**Abce1, ATP-binding cassette sub-family E member 1, Mus musculus (entries 1 to 225 of 451)**

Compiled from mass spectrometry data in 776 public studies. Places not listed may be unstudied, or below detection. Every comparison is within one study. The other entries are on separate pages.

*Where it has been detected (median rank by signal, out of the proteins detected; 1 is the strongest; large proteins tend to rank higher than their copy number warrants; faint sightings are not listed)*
- NSC-34 cells; #200 of 6300 (1 study)
- MH22a cells; #200 of 6300 (1 study)
- B16-F10 cells; #250 of 7400 (1 study)
- reticulocytes; #140 of 2000 (1 study)
- gastruloids; #250 of 5000 (1 study)
- spinal cord stem cell cultures; #250 of 4900 (1 study)
- spinal cord neural stem cells; #270 of 5400 (1 study)
- LLC cells; #270 of 5500 (1 study)
- blood progenitor cells; #340 of 8300 (1 study)
- retinal progenitor cells; #290 of 4700 (1 study)
- lymph node T cells; #370 of 7000 (1 study)
- MutuDC cells; #370 of 6400 (1 study)
- Ba/F3 cells; #330 of 4900 (3 studies, 290 to 360)
- head; #360 of 5800 (1 study)
- N9 microglia; #380 of 6300 (1 study)
- spermatocytes; #410 of 7000 (1 study)
- LM3 cells; #380 of 5800 (1 study)
- Paneth cells (Mus musculus with Salmonella enterica); #350 of 4600 (1 study)
- MPC3 cells; #270 of 2500 (1 study)
- B16 cells; #400 of 5600 (1 study)
- embryonic stem cells; #390 of 4900 (26 studies, middle half 320 to 460)
- submandibular gland; #350 of 3900 (1 study)
- lens fiber cells; #270 of 2300 (1 study)
- Paneth cells; #390 of 4600 (1 study)
- lung adenocarcinoma cells; #430 of 5500 (1 study)
- ML-1 cells; #480 of 7000 (1 study)
- T-cell blasts; #370 of 4100 (1 study)
- activated B cells; #520 of 7800 (2 studies, 490 to 550)
- pancreas; #410 of 4800 (4 studies, 220 to 510)
- muscle satellite cells; #310 of 2700 (1 study)
- fibroblasts; #490 of 6400 (2 studies, 470 to 500)
- preCFU-E bone marrow progenitors; #410 of 4400 (1 study)
- neocortex; #440 of 5100 (1 study)
- pluripotent stem cells; #520 of 7000 (1 study)
- cytotoxic T cells; #520 of 6600 (5 studies, 360 to 550)
- lacrimal gland; #250 of 1500 (1 study)
- neuroblastoma tumor; #590 of 8200 (2 studies, 490 to 680)
- cortical astrocytes; #520 of 6500 (1 study)
- embryo head; #560 of 7400 (1 study)
- skin fibroblasts; #480 of 5400 (1 study)
- anterior presomitic mesoderm; #600 of 7500 (1 study)
- BV-2 cells; #540 of 6000 (5 studies, 480 to 630)
- somites; #600 of 7500 (1 study)
- CGR8 cells; #550 of 6000 (1 study)
- CD8+ T cells; #590 of 6500 (15 studies, middle half 500 to 720)
- muscle; #440 of 3500 (3 studies, 410 to 550)
- granulosa cells; #420 of 3200 (1 study)
- Hoxb8-FL cells; #380 of 2600 (1 study)
- immortalized macrophages; #520 of 4900 (1 study)
- posterior presomitic mesoderm; #660 of 7400 (1 study)
- NCU10K cells; #470 of 3600 (1 study)
- KPK cells; #480 of 3700 (1 study)
- NIH-3T3 cells; #520 of 4300 (9 studies, middle half 500 to 750)
- lens; #440 of 3100 (2 studies)
- cortical projection neurons; #300 of 1400 (1 study)
- Pfa1 cells; #510 of 4100 (1 study)
- lung tumor-derived cells; #340 of 1800 (1 study)
- pancreatic epithelial cells; #590 of 5400 (1 study)
- gastric epithelial cells; #530 of 4400 (1 study)
- pericytes; #570 of 5000 (1 study)
- MEF cells; #590 of 5100 (1 study)
- hepatoma cells; #760 of 8600 (1 study)
- bone marrow pro/pre-B cells; #540 of 4200 (1 study)
- small cell lung cancer cells; #630 of 5700 (1 study)
- spermatogonia; #640 of 5900 (2 studies, 480 to 810)
- TtT/GF cells; #370 of 2000 (1 study)
- CLU177 cells; #540 of 4100 (1 study)
- activated CD4+ T cells; #580 of 4600 (2 studies, 570 to 590)
- Th2 cells; #720 of 7200 (2 studies, 680 to 770)
- cultured hippocampal neurons; #580 of 4400 (1 study)
- skeletal muscle fibers; #380 of 1800 (1 study)
- AML cells; #660 of 5600 (1 study)
- tenocytes; #700 of 6200 (1 study)
- embryonic fibroblasts; #620 of 4800 (26 studies, middle half 470 to 880)
- preMegE bone marrow progenitors; #580 of 4200 (1 study)
- blood plasma; #260 of 830 (3 studies, 240 to 1100)
- CT26 cells; #420 of 2100 (1 study)
- kidney medullary cells; #600 of 4200 (1 study)
- iKras PDAC cells; #660 of 5100 (1 study)
- activated splenocytes; #660 of 5000 (1 study)
- lung fibroblasts; #800 of 7100 (1 study)
- naive CD8+ T cells; #650 of 4700 (2 studies, 570 to 740)
- neural stem cells; #600 of 4000 (3 studies, 480 to 630)
- RAW264.7 cells; #680 of 5100 (4 studies, 410 to 1900)
- spleen B cells; #750 of 5900 (2 studies, 690 to 810)
- IMG microglial cells; #870 of 7700 (2 studies, 730 to 1000)
- hematopoietic progenitor cells; #800 of 6600 (1 study)
- neural progenitor cells; #480 of 2400 (3 studies, 360 to 590)
- RIL-175 cells; #440 of 1900 (1 study)
- fetal liver HSPCs; #610 of 3800 (1 study)
- spleen; #800 of 6300 (12 studies, middle half 700 to 990)
- KP-1 cells; #630 of 3600 (1 study)
- ileum; #820 of 6100 (1 study)
- AML12 cells; #680 of 4100 (3 studies, 660 to 700)
- cardiac endothelial cells; #490 of 2100 (1 study)
- tail tendon; #510 of 2300 (1 study)
- Th17 cells; #720 of 4600 (2 studies, 540 to 910)
- paw skin; #900 of 6900 (2 studies, 850 to 940)
- embryonic cerebral cortex; #840 of 6200 (2 studies, 800 to 890)
- hematopoietic stem cells; #750 of 4900 (2 studies, 720 to 790)
- blastocyst; #710 of 4300 (4 studies, 580 to 1300)
- CD4+ T cells; #850 of 6100 (9 studies, middle half 840 to 980)
- thymus; #970 of 7800 (3 studies, 710 to 1300)
- RAW264.7 cells (Mus musculus with Streptococcus suis); #590 of 2800 (1 study)
- E0771 cells; #860 of 6000 (1 study)
- Neuro-2a cells; #810 of 5200 (4 studies, 680 to 1100)
- distal colon; #860 of 6000 (1 study)
- T cells; #800 of 5100 (4 studies, 630 to 880)
- sublingual gland; #710 of 3900 (1 study)
- preosteoclasts; #850 of 5600 (1 study)
- diaphragm; #900 of 6100 (1 study)
- glomeruli; #1100 of 9700 (1 study)
- C2C12 myoblasts; #480 of 1700 (1 study)
- C2C12 cells; #910 of 6100 (2 studies, 540 to 1300)
- osteoclasts; #680 of 3400 (1 study)
- pancreatic cancer cells; #990 of 7100 (1 study)
- hepatocytes; #960 of 6600 (3 studies, 440 to 2900)
- round spermatids; #930 of 6100 (2 studies, 820 to 1000)
- lineage-negative bone marrow cells; #750 of 4000 (1 study)
- alveolar macrophages; #760 of 4000 (1 study)
- cortical neurons (Mus musculus with West Nile virus); #840 of 4800 (1 study)
- Pfa1 embryonic fibroblasts; #530 of 1900 (1 study)
- proximal colon; #940 of 5900 (1 study)
- naive CD4+ T cells; #710 of 3500 (4 studies, 560 to 770)
- Hepa 1-6 cells; #960 of 6100 (2 studies, 920 to 1000)
- B cells; #960 of 6000 (3 studies, 650 to 1400)
- heart left ventricle; #810 of 4200 (5 studies, 530 to 1100)
- natural killer cells; #840 of 4600 (2 studies, 700 to 980)
- forebrain; #1100 of 7600 (1 study)
- mini-oocytes; #980 of 6000 (1 study)
- dorsal root ganglion; #1100 of 7900 (3 studies, 720 to 1400)
- testis; #950 of 5500 (8 studies, middle half 740 to 1100)
- cancer-associated fibroblasts; #950 of 5500 (1 study)
- prefrontal cortex; #960 of 5600 (4 studies, 720 to 1200)
- bEnd.3 cells; #940 of 5300 (2 studies, 660 to 1200)
- spleen T cells; #760 of 3300 (1 study)
- ovary; #1100 of 6900 (2 studies, 1000 to 1200)
- marginal zone B cells; #920 of 4900 (1 study)
- splenic marginal zone B cells; #930 of 4900 (1 study)
- nucleus pulposus; #860 of 4300 (1 study)
- lung tumor; #940 of 5000 (2 studies, 530 to 1300)
- cultured microglia; #1100 of 7000 (1 study)
- bone marrow; #890 of 4400 (4 studies, 710 to 1200)
- pre-B cells; #730 of 3000 (2 studies, 350 to 1100)
- induced regulatory T cells; #830 of 3800 (1 study)
- ear dermis; #600 of 2000 (1 study)
- extensor digitorum longus muscle; #790 of 3400 (2 studies, 530 to 1000)
- BMA3.1A7 cells; #1000 of 5500 (1 study)
- left atrium; #990 of 5300 (2 studies, 880 to 1100)
- bone marrow monocytes; #870 of 4100 (1 study)
- intestinal organoids; #920 of 4600 (3 studies, 580 to 1500)
- spinal cord macrophages; #1200 of 8400 (1 study)
- right atrium; #1000 of 5500 (2 studies, 900 to 1100)
- immortalized bone marrow-derived macrophages; #920 of 4400 (5 studies, 560 to 1100)
- peritoneal mast cells; #950 of 4700 (1 study)
- activated T cells; #660 of 2300 (1 study)
- peritoneal macrophages; #1200 of 6800 (1 study)
- cortical cultures (Mus musculus with Human alphaherpesvirus 1); #890 of 4100 (1 study)
- leukemia stem cells; #1100 of 6100 (2 studies, 600 to 1600)
- Hoxb8 progenitor cells; #980 of 4800 (1 study)
- alveolar type 2 cells; #870 of 3700 (1 study)
- 3T3-L1 adipocytes; #770 of 3000 (1 study)
- embryo; #1000 of 5400 (2 studies, 330 to 1800)
- hippocampal neurons; #1200 of 7300 (2 studies, 1000 to 1400)
- midbrain; #1000 of 5100 (1 study)
- jejunum; #1100 of 5400 (3 studies, 1000 to 1800)
- hepatocellular carcinoma tumor; #480 of 1100 (1 study)
- large intestine; #1200 of 7300 (1 study)
- mIMCD-3 cells; #1000 of 5100 (2 studies, 680 to 1400)
- J774A.1 cells; #1100 of 5900 (1 study)
- liver; #1000 of 4800 (88 studies, middle half 830 to 1200)
- small intestine; #1100 of 6000 (2 studies, 910 to 1400)
- primary myoblasts; #1100 of 5000 (2 studies, 890 to 1200)
- colon epithelium (Mus musculus with Citrobacter rodentium); #1200 of 6300 (1 study)
- podocytes; #1100 of 5500 (2 studies, 940 to 1300)
- colon epithelial cells; #1100 of 4700 (5 studies, 260 to 2000)
- adipose tissue; #1200 of 6500 (1 study)
- calvarial osteoblasts; #1100 of 4800 (1 study)
- cecum; #1000 of 4200 (1 study)
- flexor digitorum brevis muscle; #640 of 1700 (1 study)
- colon (Mus musculus with Citrobacter rodentium); #1100 of 4700 (1 study)
- bone marrow-derived macrophages; #1100 of 5100 (11 studies, middle half 850 to 1400)
- cardiomyocytes; #990 of 3900 (2 studies, 810 to 1200)
- GT1-7 cells; #970 of 3700 (1 study)
- liver endothelial cells; #1000 of 4100 (1 study)
- back skin; #960 of 3600 (1 study)
- brown adipose tissue; #1100 of 4300 (11 studies, middle half 830 to 1300)
- skeletal muscle; #950 of 3500 (14 studies, middle half 840 to 1300)
- thalamus; #1500 of 8800 (1 study)
- back skin dermis; #700 of 1900 (1 study)
- triceps brachii muscle; #720 of 2000 (1 study)
- kidney glomerulus; #1500 of 8800 (1 study)
- thoracic aorta; #1500 of 7900 (1 study)
- mammary tumor cells; #860 of 2800 (2 studies, 320 to 1400)
- stomach; #1400 of 7700 (3 studies, 1100 to 1500)
- late 2-cell embryo; #1200 of 5200 (2 studies, 1100 to 1200)
- peritoneal exudate cells; #1100 of 4700 (1 study)
- MIN6 cells; #1300 of 5600 (2 studies, 1000 to 1500)
- Hoxb8-derived macrophages; #1200 of 5100 (2 studies, 1100 to 1300)
- pancreatic cancer organoids; #1200 of 5100 (1 study)
- splenic red pulp macrophages; #1400 of 6400 (1 study)
- primary neurons; #1600 of 9200 (1 study)
- lung; #1300 of 5700 (18 studies, middle half 1100 to 1600)
- forepaw; #1000 of 3500 (1 study)
- colon; #980 of 3300 (12 studies, middle half 810 to 1400)
- liver sinusoidal endothelial cells; #1400 of 6500 (1 study)
- mast cells; #1400 of 6600 (1 study)
- 8-cell embryo; #1100 of 3900 (2 studies, 930 to 1200)
- late 1-cell embryo; #1300 of 5200 (2 studies, 1200 to 1300)
- cortical cultures; #1100 of 4200 (1 study)
- gonadal adipose tissue; #1400 of 6400 (1 study)
- Y1 cells; #1000 of 3400 (1 study)
- colon crypt stem cells; #700 of 1600 (1 study)
- cortical neurons; #1200 of 4900 (9 studies, middle half 1000 to 1700)
- cardiac outflow tract; #1400 of 6200 (1 study)
- pancreatic islets; #1400 of 5900 (5 studies, 650 to 2500)
- γδT17 cells; #1400 of 6100 (1 study)
- kidney; #1300 of 5200 (23 studies, middle half 1000 to 1600)
- right ventricle; #1200 of 4800 (4 studies, 910 to 1700)
- cerebral cortex; #1400 of 5600 (12 studies, middle half 960 to 2000)
- mesangial cells; #1100 of 3500 (1 study)
- hippocampal graft (Homo sapiens with Mus musculus); #1600 of 7600 (1 study)
- cortical thymic epithelial cells; #980 of 2900 (1 study)
- glomerular endothelial cells; #1200 of 4000 (1 study)
- bone marrow inflammatory monocytes; #1500 of 6700 (1 study)